**Pyruvate kinase (VIT_08s0007g07600), Vitis vinifera**

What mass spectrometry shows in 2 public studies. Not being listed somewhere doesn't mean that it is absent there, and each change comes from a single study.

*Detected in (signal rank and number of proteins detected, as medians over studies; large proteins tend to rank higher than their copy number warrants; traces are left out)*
leaf petiole	#2600 of 3900 (1 study)

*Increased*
veraison vs pre-veraison [berry mesocarp of Niagara Rosada grapevine]: quantified only in Veraison (n=3)
post-veraison vs pre-veraison [berry mesocarp of Niagara Rosada grapevine]: quantified only in Post-veraison (n=3)